Lipids detected in colon contents of untreated C57BL/6 mice

Luminal contents of the colon were sampled from C57BL/6 mice that received vehicle in their drinking water for 24 hours, as the untreated comparison in an amoxicillin study. Lipids were measured by untargeted reversed-phase LC-MS/MS in positive ion mode.

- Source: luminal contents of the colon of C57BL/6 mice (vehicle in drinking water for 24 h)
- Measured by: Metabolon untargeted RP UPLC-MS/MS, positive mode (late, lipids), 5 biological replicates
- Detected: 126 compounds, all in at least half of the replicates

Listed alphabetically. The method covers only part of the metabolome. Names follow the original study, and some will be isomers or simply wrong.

1-Deoxysphinganine; Afromosin: seen in 4 of 5; alpha-Tocopherol; alpha-Tocopherol acetate; alpha-Tocotrienol; Arachidonoyl ethanolamide; beta-Cryptoxanthin; beta-Sitosterol; Bilirubin; Bilirubin (tentative): seen in 4 of 5.
Biliverdin; Campesterol; CAR 12:0; CAR 12:1; CAR 16:1 (tentative); CAR 17:0 (tentative); CAR 18:0; CAR 18:1;DC (tentative); CAR 18:2 (tentative); CAR 18:3 (tentative).
Carotene diol; Cer 18:0;O2/16:0; Cer 18:0;O2/18:0 (tentative); Cer 18:0;O3/16:0; Cer 18:1;O2/16:0;OH; Cer 18:1;O2/18:0 (tentative); Cer 18:1;O2/18:1 (tentative): seen in 4 of 5; Cer 20:1;O2/20:0 (tentative); Cer 32:1;O2 (tentative); Cer 34:2;O2 (tentative).
Cer t18:0/18:0 (tentative); Cholest-4-en-3-one; Cholesterol; D-Urobilin; Dehydrophytosphingosine (tentative); delta-Tocopherol; DG 16:0_18:2 (tentative); DG 16:0_18:3 (tentative); DG 18:0_18:2 (tentative); DG 18:1_18:1 (tentative).
DG 18:1_18:2; DG 18:1_20:4 (tentative); DG 18:2_18:2 (tentative); DG 18:2_18:3 (tentative); DG 18:2_22:6 (tentative); DG 34:3 (tentative); DGDG 16:0/18:2 (tentative); DGDG 16:0/18:3: seen in 4 of 5; DGDG 18:2/18:2 (tentative); DGDG 18:2/18:3 (tentative): seen in 4 of 5.
DGDG 18:3/18:3; FAHFA 18:2/18:0 (tentative): seen in 3 of 5; gamma-Tocopherol or beta-Tocopherol; gamma-Tocotrienol; Glycitein; Heme: seen in 3 of 5; Lignoceroyl ethanolamide (tentative); Linoleoylcholine (tentative): seen in 3 of 5; LPC 20:1 (tentative); LPC 22:0.
LPC 24:0; LPC 24:1 (tentative); LPC 26:0 (tentative); LPC O-16:0; LPE O-16:0 (tentative): seen in 3 of 5; LPE P-16:0 (tentative); LPE P-18:0 (tentative); MGDG 16:0_18:2 (tentative); MGDG 18:2/18:2 (tentative); NAE 22:0 (tentative).
Oleoylcholine; Palmitoleoyl ethanolamide (tentative); Palmitoyl ethanolamide; Palmitoylcholine; PC 14:0/16:0; PC 14:0/20:4 (tentative): seen in 3 of 5; PC 15:0/18:2 (tentative); PC 16:0/15:0 (tentative); PC 16:0/16:0; PC 16:0/16:1 (tentative).
PC 16:0/18:1; PC 16:0/20:3 (tentative); PC 17:0/18:1 (tentative); PC 18:0/18:1; PC 18:0/20:3 (tentative); PC 18:1/18:2 (tentative); PC 18:2/18:2; PC 18:2/18:3 (tentative); PC O-16:0/16:0 (tentative); PC P-16:0/16:1 (tentative): seen in 3 of 5.
PC P-16:0/20:4 (tentative); PC P-16:0/22:6 (tentative); PE 16:0/16:1 (tentative); PE 16:0/18:1; PE 16:0_16:0 (tentative); PE 18:0/18:1; PE 18:2_18:2 (tentative); PE P-16:0/18:1 (tentative); PE P-16:0/18:2 (tentative); PE P-16:0/20:4 (tentative).
PE P-16:0/22:6 (tentative); PE P-18:0/18:1: seen in 4 of 5; PE P-18:0/20:4 (tentative); PG 16:0_16:0; PG 16:0_18:1; Pheophorbide A; Pheophytin a; Phytosphingosine; PI 16:0/18:1 (tentative): seen in 4 of 5; PI 16:0/18:2.
Protoporphyrin IX; PS 18:0_18:1; SM 18:0;O2/16:0 (tentative); SM 18:1;O2/14:0 or SM 16:1;O2/16:0 (tentative); SM 18:1;O2/16:0;O (tentative); SM 18:1;O2/18:0; SM 18:1;O2/24:0; SM 18:1;O2/24:1 or SM 18:2;O2/24:0 (tentative); SM 36:0;O2 (tentative): seen in 3 of 5; SPH 17:1;O2: seen in 4 of 5.
Sphingadienine; Sphinganine; Sphingosine; Stearoyl ethanolamide; Stearoylcholine (tentative): seen in 3 of 5; Stigmastadienone.

The list is narrower in intact phosphatidylcholines and lysophosphatidylcholines than in the small intestine. Microbially derived D-urobilin, plasmalogen PEs, diacylglycerols and chow-derived plant lipids such as DGDG and pheophytin a are present.